## ZNF143 (Uncharacterized protein) in Gallus gallus [A0A3Q2UGN6]

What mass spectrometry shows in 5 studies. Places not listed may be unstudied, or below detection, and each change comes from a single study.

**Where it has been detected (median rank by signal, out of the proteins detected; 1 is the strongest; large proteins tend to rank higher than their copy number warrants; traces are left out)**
• bursa of Fabricius (Gallus gallus with Reticuloendotheliosis virus)	#1900 of 5600 (1 study)
• DT40 cells	#2700 of 6100 (1 study)
• midbrain	#3900 of 5800 (1 study)
• chondrogenic micromass culture	#4000 of 5900 (1 study)

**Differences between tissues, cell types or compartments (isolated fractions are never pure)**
• Gallus gallus embryo cells; migrasomes (collagen) vs cell body: 1.7x lower (n=3)
• Gallus gallus embryo cells; migrasomes (trypsin) vs cell body: 1.7x lower (n=2)